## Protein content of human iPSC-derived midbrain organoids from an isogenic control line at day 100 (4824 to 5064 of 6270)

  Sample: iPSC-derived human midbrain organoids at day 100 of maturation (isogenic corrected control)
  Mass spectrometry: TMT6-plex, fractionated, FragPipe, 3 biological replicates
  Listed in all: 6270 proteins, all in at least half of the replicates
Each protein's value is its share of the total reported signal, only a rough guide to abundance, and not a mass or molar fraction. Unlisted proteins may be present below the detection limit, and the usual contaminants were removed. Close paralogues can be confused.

| rank | gene | name | amount (ppm) |
| --- | --- | --- | --- |
| 4824 | CHST12 | Carbohydrate sulfotransferase 12 | 14 |
| 4825 | TNRC6B | Trinucleotide repeat-containing gene 6B protein | 14 |
| 4826 | MED20 | Mediator of RNA polymerase II transcription subunit 20 | 14 |
| 4827 | CHD1 | Chromodomain-helicase-DNA-binding protein 1 | 14 |
| 4828 | RIGI | Antiviral innate immune response receptor RIG-I | 14 |
| 4829 | CSNK2B | Casein kinase II subunit beta | 14 |
| 4830 | MRTFA | Myocardin-related transcription factor A | 14 |
| 4831 | RPL7L1 | Ribosomal protein uL30-like | 14 |
| 4832 | SBSPON | Somatomedin-B and thrombospondin type-1 domain-containing protein | 14 |
| 4833 | FNTB | Protein farnesyltransferase subunit beta | 14 |
| 4834 | FOCAD | Focadhesin | 14 |
| 4835 | WDR24 | GATOR2 complex protein WDR24 | 14 |
| 4836 | PSEN1 | Presenilin-1 | 14 |
| 4837 | DNAJB9 | DnaJ homolog subfamily B member 9 | 14 |
| 4838 | PABPC5 | Polyadenylate-binding protein 5 | 14 |
| 4839 | ARID2 | AT-rich interactive domain-containing protein 2 | 14 |
| 4840 | ATP6V1G1 | V-type proton ATPase subunit G 1 | 14 |
| 4841 | RIPK1 | Receptor-interacting serine/threonine-protein kinase 1 | 14 |
| 4842 | SCFD2 | Sec1 family domain-containing protein 2 | 14 |
| 4843 | PIP5K1A | Phosphatidylinositol 4-phosphate 5-kinase type-1 alpha | 14 |
| 4844 | CACNB1 | Voltage-dependent L-type calcium channel subunit beta-1 | 14 |
| 4845 | BIRC2 | Baculoviral IAP repeat-containing protein 2 | 14 |
| 4846 | HS6ST2 | Heparan-sulfate 6-O-sulfotransferase 2 | 13 |
| 4847 | TRAM2 | Translocating chain-associated membrane protein 2 | 13 |
| 4848 | ADGRL3 | Adhesion G protein-coupled receptor L3 | 13 |
| 4849 | MIB2 | E3 ubiquitin-protein ligase MIB2 | 13 |
| 4850 | ACOT8 | Acyl-coenzyme A thioesterase 8 | 13 |
| 4851 | WIPF3 | WAS/WASL-interacting protein family member 3 | 13 |
| 4852 | NLE1 | Notchless protein homolog 1 | 13 |
| 4853 | PHLDB2 | Pleckstrin homology-like domain family B member 2 | 13 |
| 4854 | EIF2D | Eukaryotic translation initiation factor 2D | 13 |
| 4855 | SYT7 | Synaptotagmin-7 | 13 |
| 4856 | MRPL20 | Large ribosomal subunit protein bL20m | 13 |
| 4857 | GHDC | GH3 domain-containing protein | 13 |
| 4858 | NEDD1 | Protein NEDD1 | 13 |
| 4859 | FILIP1 | Filamin-A-interacting protein 1 | 13 |
| 4860 | OSBPL2 | Oxysterol-binding protein-related protein 2 | 13 |
| 4861 | BRMS1L | Breast cancer metastasis-suppressor 1-like protein | 13 |
| 4862 | ADI1 | Acireductone dioxygenase | 13 |
| 4863 | MED1 | Mediator of RNA polymerase II transcription subunit 1 | 13 |
| 4864 | TCEA2 | Transcription elongation factor A protein 2 | 13 |
| 4865 | DHRS13 | Dehydrogenase/reductase SDR family member 13 | 13 |
| 4866 | DENND10P1 | Putative DENN domain-containing protein 10 B | 13 |
| 4867 | IVNS1ABP | Influenza virus NS1A-binding protein | 13 |
| 4868 | GGA3 | ADP-ribosylation factor-binding protein GGA3 | 13 |
| 4869 | B3GNT9 | UDP-GlcNAc:betaGal beta-1,3-N-acetylglucosaminyltransferase 9 | 13 |
| 4870 | DAAM2 | Disheveled-associated activator of morphogenesis 2 | 13 |
| 4871 | RBM34 | RNA-binding protein 34 | 13 |
| 4872 | MTMR3 | Phosphatidylinositol-3,5-bisphosphate 3-phosphatase MTMR3 | 13 |
| 4873 | VPS28 | Vacuolar protein sorting-associated protein 28 homolog | 13 |
| 4874 | ASPA | Aspartoacylase | 13 |
| 4875 | CMTM4 | CKLF-like MARVEL transmembrane domain-containing protein 4 | 13 |
| 4876 | DCUN1D3 | DCN1-like protein 3 | 13 |
| 4877 | ERF | ETS domain-containing transcription factor ERF | 13 |
| 4878 | GDPD3 | Lysophospholipase D GDPD3 | 13 |
| 4879 | PLPP6 | Polyisoprenoid diphosphate/phosphate phosphohydrolase PLPP6 | 13 |
| 4880 | ZCCHC8 | Zinc finger CCHC domain-containing protein 8 | 13 |
| 4881 | TLK2 | Serine/threonine-protein kinase tousled-like 2 | 13 |
| 4882 | ZCCHC24 | Zinc finger CCHC domain-containing protein 24 | 13 |
| 4883 | KIAA1143 | Uncharacterized protein KIAA1143 | 13 |
| 4884 | NYNRIN | Protein NYNRIN | 13 |
| 4885 | SP100 | Nuclear autoantigen Sp-100 | 13 |
| 4886 | DEPDC5 | GATOR1 complex protein DEPDC5 | 13 |
| 4887 | LPGAT1 | Acyl-CoA:lysophosphatidylglycerol acyltransferase 1 | 13 |
| 4888 | CMTM6 | CKLF-like MARVEL transmembrane domain-containing protein 6 | 13 |
| 4889 | SNRPF | Small nuclear ribonucleoprotein F | 13 |
| 4890 | THEM6 | Protein THEM6 | 13 |
| 4891 | HECTD3 | E3 ubiquitin-protein ligase HECTD3 | 13 |
| 4892 | CACNA1C | Voltage-dependent L-type calcium channel subunit alpha-1C | 13 |
| 4893 | NOP9 | Nucleolar protein 9 | 13 |
| 4894 | KATNAL1 | Katanin p60 ATPase-containing subunit A-like 1 | 13 |
| 4895 | SRSF11 | Serine/arginine-rich splicing factor 11 | 13 |
| 4896 | CPLX2 | Complexin-2 | 13 |
| 4897 | CHADL | Chondroadherin-like protein | 13 |
| 4898 | R3HCC1 | R3H and coiled-coil domain-containing protein 1 | 13 |
| 4899 | METTL16 | RNA N(6)-adenosine-methyltransferase METTL16 | 13 |
| 4900 | UCKL1 | Uridine-cytidine kinase-like 1 | 13 |
| 4901 | TMEM38A | Trimeric intracellular cation channel type A | 13 |
| 4902 | MAP3K2 | Mitogen-activated protein kinase kinase kinase 2 | 13 |
| 4903 | RAP2A | Ras-related protein Rap-2a | 13 |
| 4904 | MVB12B | Multivesicular body subunit 12B | 13 |
| 4905 | ZNF280C | Zinc finger protein 280C | 13 |
| 4906 | YJU2 | Splicing factor YJU2 | 13 |
| 4907 | RHOT2 | Mitochondrial Rho GTPase 2 | 13 |
| 4908 | NPNT | Nephronectin | 13 |
| 4909 | YPEL5 | Protein yippee-like 5 | 13 |
| 4910 | CCDC12 | Coiled-coil domain-containing protein 12 | 13 |
| 4911 | JPH2 | Junctophilin-2 | 13 |
| 4912 | CYP20A1 | Cytochrome P450 20A1 | 13 |
| 4913 | KCTD10 | BTB/POZ domain-containing adapter for CUL3-mediated RhoA degradation protein 3 | 13 |
| 4914 | RARS2 | Probable arginine--tRNA ligase, mitochondrial | 13 |
| 4915 | UBE2K | Ubiquitin-conjugating enzyme E2 K | 13 |
| 4916 | ACOX3 | Peroxisomal acyl-coenzyme A oxidase 3 | 13 |
| 4917 | PFDN1 | Prefoldin subunit 1 | 13 |
| 4918 | POLR2K | DNA-directed RNA polymerases I, II, and III subunit RPABC4 | 13 |
| 4919 | HMG20B | SWI/SNF-related matrix-associated actin-dependent regulator of chromatin subfamily E member 1-related | 13 |
| 4920 | EWSR1 | RNA-binding protein EWS | 13 |
| 4921 | RCL1 | RNA 3'-terminal phosphate cyclase-like protein | 13 |
| 4922 | POLR3B | DNA-directed RNA polymerase III subunit RPC2 | 13 |
| 4923 | CCDC102A | Coiled-coil domain-containing protein 102A | 13 |
| 4924 | VLDLR | Very low-density lipoprotein receptor | 13 |
| 4925 | SMARCD1 | SWI/SNF-related matrix-associated actin-dependent regulator of chromatin subfamily D member 1 | 13 |
| 4926 | ASF1A | Histone chaperone ASF1A | 13 |
| 4927 | SFSWAP | Splicing factor, suppressor of white-apricot homolog | 13 |
| 4928 | POLG | DNA polymerase subunit gamma-1 | 13 |
| 4929 | DENND1A | DENN domain-containing protein 1A | 13 |
| 4930 | SLC7A1 | High affinity cationic amino acid transporter 1 | 12 |
| 4931 | DHX33 | ATP-dependent RNA helicase DHX33 | 12 |
| 4932 | ADAMTS14 | A disintegrin and metalloproteinase with thrombospondin motifs 14 | 12 |
| 4933 | RAB24 | Ras-related protein Rab-24 | 12 |
| 4934 | CILP | Cartilage intermediate layer protein 1 | 12 |
| 4935 | UCK1 | Uridine-cytidine kinase 1 | 12 |
| 4936 | UQCC1 | Ubiquinol-cytochrome c reductase complex assembly factor 1 | 12 |
| 4937 | DSTYK | Dual serine/threonine and tyrosine protein kinase | 12 |
| 4938 | COL25A1 | Collagen alpha-1(XXV) chain | 12 |
| 4939 | KAT8 | Histone acetyltransferase KAT8 | 12 |
| 4940 | SV2C | Synaptic vesicle glycoprotein 2C | 12 |
| 4941 | ASCC1 | Activating signal cointegrator 1 complex subunit 1 | 12 |
| 4942 | CASP6 | Caspase-6 | 12 |
| 4943 | FKBP1A | Peptidyl-prolyl cis-trans isomerase FKBP1A | 12 |
| 4944 | UFM1 | Ubiquitin-fold modifier 1 | 12 |
| 4945 | GRN | Progranulin | 12 |
| 4946 | MMP13 | Collagenase 3 | 12 |
| 4947 | PCBP4 | Poly(rC)-binding protein 4 | 12 |
| 4948 | PTPRJ | Receptor-type tyrosine-protein phosphatase eta | 12 |
| 4949 | BRAT1 | Integrator complex assembly factor BRAT1 | 12 |
| 4950 | LIAS | Lipoyl synthase, mitochondrial | 12 |
| 4951 | IKBKB | Inhibitor of nuclear factor kappa-B kinase subunit beta | 12 |
| 4952 | MEAF6 | Chromatin modification-related protein MEAF6 | 12 |
| 4953 | USP28 | Ubiquitin carboxyl-terminal hydrolase 28 | 12 |
| 4954 | PCDHGB4 | Protocadherin gamma-B4 | 12 |
| 4955 | DCTN6 | Dynactin subunit 6 | 12 |
| 4956 | KMT2A | Histone-lysine N-methyltransferase 2A | 12 |
| 4957 | HID1 | Protein HID1 | 12 |
| 4958 | SPOUT1 | 28S rRNA (uridine-N(3))-methyltransferase | 12 |
| 4959 | DCP1B | mRNA-decapping enzyme 1B | 12 |
| 4960 | ARL1 | ADP-ribosylation factor-like protein 1 | 12 |
| 4961 | ASAP2 | Arf-GAP with SH3 domain, ANK repeat and PH domain-containing protein 2 | 12 |
| 4962 | DDX39A | ATP-dependent RNA helicase DDX39A | 12 |
| 4963 | CAMKK2 | Calcium/calmodulin-dependent protein kinase kinase 2 | 12 |
| 4964 | RPRD2 | Regulation of nuclear pre-mRNA domain-containing protein 2 | 12 |
| 4965 | MBNL2 | Muscleblind-like protein 2 | 12 |
| 4966 | GALNT5 | Polypeptide N-acetylgalactosaminyltransferase 5 | 12 |
| 4967 | RAP2C | Ras-related protein Rap-2c | 12 |
| 4968 | ANO10 | Anoctamin-10 | 12 |
| 4969 | CDK4 | Cyclin-dependent kinase 4 | 12 |
| 4970 | CPSF4 | Cleavage and polyadenylation specificity factor subunit 4 | 12 |
| 4971 | UBE3C | Ubiquitin-protein ligase E3C | 12 |
| 4972 | OGFOD1 | Prolyl 3-hydroxylase OGFOD1 | 12 |
| 4973 | TXNDC9 | Thioredoxin domain-containing protein 9 | 12 |
| 4974 | PNKD | Probable thioesterase PNKD | 12 |
| 4975 | CDKN1B | Cyclin-dependent kinase inhibitor 1B | 12 |
| 4976 | FGF2 | Fibroblast growth factor 2 | 12 |
| 4977 | PIEZO1 | Piezo-type mechanosensitive ion channel component 1 | 12 |
| 4978 | YIPF6 | Protein YIPF6 | 12 |
| 4979 | PAWR | PRKC apoptosis WT1 regulator protein | 12 |
| 4980 | PCIF1 | mRNA (2'-O-methyladenosine-N(6)-)-methyltransferase | 12 |
| 4981 | NME7 | Nucleoside diphosphate kinase homolog 7 | 12 |
| 4982 | ARFGEF3 | Brefeldin A-inhibited guanine nucleotide-exchange protein 3 | 12 |
| 4983 | RAPGEF6 | Rap guanine nucleotide exchange factor 6 | 12 |
| 4984 | FZD7 | Frizzled-7 | 12 |
| 4985 | NTM | Neurotrimin | 12 |
| 4986 | WDR13 | WD repeat-containing protein 13 | 12 |
| 4987 | TMEM126A | Transmembrane protein 126A | 12 |
| 4988 | GCLM | Glutamate--cysteine ligase regulatory subunit | 12 |
| 4989 | SCPEP1 | Retinoid-inducible serine carboxypeptidase | 12 |
| 4990 | CEP85 | Centrosomal protein of 85 kDa | 12 |
| 4991 | ST3GAL2 | CMP-N-acetylneuraminate-beta-galactosamide-alpha-2,3-sialyltransferase 2 | 12 |
| 4992 | C2orf69 | Mitochondrial protein C2orf69 | 12 |
| 4993 | TSPYL1 | Testis-specific Y-encoded-like protein 1 | 12 |
| 4994 | NEIL2 | Endonuclease 8-like 2 | 12 |
| 4995 | KHNYN | Protein KHNYN | 12 |
| 4996 | EEF2K | Eukaryotic elongation factor 2 kinase | 12 |
| 4997 | ABCB9 | ABC-type oligopeptide transporter ABCB9 | 12 |
| 4998 | HPD | 4-hydroxyphenylpyruvate dioxygenase | 12 |
| 4999 | NDUFAF7 | Protein arginine methyltransferase NDUFAF7, mitochondrial | 12 |
| 5000 | NECAB2 | N-terminal EF-hand calcium-binding protein 2 | 12 |
| 5001 | AKAP8 | A-kinase anchor protein 8 | 12 |
| 5002 | HSPA1L | Heat shock 70 kDa protein 1-like | 12 |
| 5003 | MACROD1 | ADP-ribose glycohydrolase MACROD1 | 12 |
| 5004 | UBQLN2 | Ubiquilin-2 | 12 |
| 5005 | INTS12 | Integrator complex subunit 12 | 12 |
| 5006 | CLCN6 | H(+)/Cl(-) exchange transporter 6 | 12 |
| 5007 | ROBO2 | Roundabout homolog 2 | 12 |
| 5008 | WDHD1 | WD repeat and HMG-box DNA-binding protein 1 | 12 |
| 5009 | HAT1 | Histone acetyltransferase type B catalytic subunit | 12 |
| 5010 | NCOR1 | Nuclear receptor corepressor 1 | 12 |
| 5011 | SENP3 | Sentrin-specific protease 3 | 12 |
| 5012 | SPG21 | Maspardin | 12 |
| 5013 | ACTBL2 | Beta-actin-like protein 2 | 12 |
| 5014 | SLC25A6 | ADP/ATP translocase 3 | 12 |
| 5015 | SASH1 | SAM and SH3 domain-containing protein 1 | 12 |
| 5016 | PRMT2 | Protein arginine N-methyltransferase 2 | 12 |
| 5017 | TRMT1L | tRNA (guanine(27)-N(2))-dimethyltransferase | 12 |
| 5018 | ATXN3 | Ataxin-3 | 12 |
| 5019 | F13A1 | Coagulation factor XIII A chain | 12 |
| 5020 | BBS7 | BBSome complex member BBS7 | 12 |
| 5021 | MAVS | Mitochondrial antiviral-signaling protein | 12 |
| 5022 | MTMR14 | Phosphatidylinositol-3,5-bisphosphate 3-phosphatase MTMR14 | 12 |
| 5023 | CCPG1 | Cell cycle progression protein 1 | 12 |
| 5024 | KDM5C | Lysine-specific demethylase 5C | 12 |
| 5025 | TWSG1 | Twisted gastrulation protein homolog 1 | 12 |
| 5026 | MED14 | Mediator of RNA polymerase II transcription subunit 14 | 12 |
| 5027 | ACTL6B | Actin-like protein 6B | 12 |
| 5028 | ARHGAP23 | Rho GTPase-activating protein 23 | 12 |
| 5029 | UBE2I | SUMO-conjugating enzyme UBC9 | 12 |
| 5030 | PRMT3 | Protein arginine N-methyltransferase 3 | 12 |
| 5031 | DR1 | Protein Dr1 | 12 |
| 5032 | GMEB1 | Glucocorticoid modulatory element-binding protein 1 | 12 |
| 5033 | PPIL2 | RING-type E3 ubiquitin-protein ligase PPIL2 | 12 |
| 5034 | CDK9 | Cyclin-dependent kinase 9 | 12 |
| 5035 | RPS6KB2 | Ribosomal protein S6 kinase beta-2 | 12 |
| 5036 | P4HTM | Transmembrane prolyl 4-hydroxylase | 12 |
| 5037 | PCDH7 | Protocadherin-7 | 12 |
| 5038 | MELTF | Melanotransferrin | 12 |
| 5039 | EIF5A2 | Eukaryotic translation initiation factor 5A-2 | 12 |
| 5040 | CDH13 | Cadherin-13 | 12 |
| 5041 | CDYL | Chromodomain Y-like protein | 12 |
| 5042 | SP3 | Transcription factor Sp3 | 12 |
| 5043 | SH3D19 | SH3 domain-containing protein 19 | 12 |
| 5044 | TOMM40L | Mitochondrial import receptor subunit TOM40B | 12 |
| 5045 | UQCRH | Cytochrome b-c1 complex subunit 6, mitochondrial | 12 |
| 5046 | AGPAT3 | 1-acyl-sn-glycerol-3-phosphate acyltransferase gamma | 12 |
| 5047 | ABL2 | Tyrosine-protein kinase ABL2 | 12 |
| 5048 | GPR107 | Protein GPR107 | 12 |
| 5049 | WDR6 | tRNA (34-2'-O)-methyltransferase regulator WDR6 | 12 |
| 5050 | NCAPD2 | Condensin complex subunit 1 | 12 |
| 5051 | VEZF1 | Vascular endothelial zinc finger 1 | 12 |
| 5052 | DMAP1 | DNA methyltransferase 1-associated protein 1 | 12 |
| 5053 | GTPBP6 | Putative GTP-binding protein 6 | 12 |
| 5054 | RARA | Retinoic acid receptor alpha | 12 |
| 5055 | GMEB2 | Glucocorticoid modulatory element-binding protein 2 | 12 |
| 5056 | IRS2 | Insulin receptor substrate 2 | 12 |
| 5057 | LGI4 | Leucine-rich repeat LGI family member 4 | 11 |
| 5058 | LSG1 | Large subunit GTPase 1 homolog | 11 |
| 5059 | EP300 | Histone acetyltransferase p300 | 11 |
| 5060 | CUTC | Copper homeostasis protein cutC homolog | 11 |
| 5061 | CKMT2 | Creatine kinase S-type, mitochondrial | 11 |
| 5062 | WIZ | Protein Wiz | 11 |
| 5063 | RTF2 | Replication termination factor 2 | 11 |
| 5064 | ACAD10 | Acyl-CoA dehydrogenase family member 10 | 11 |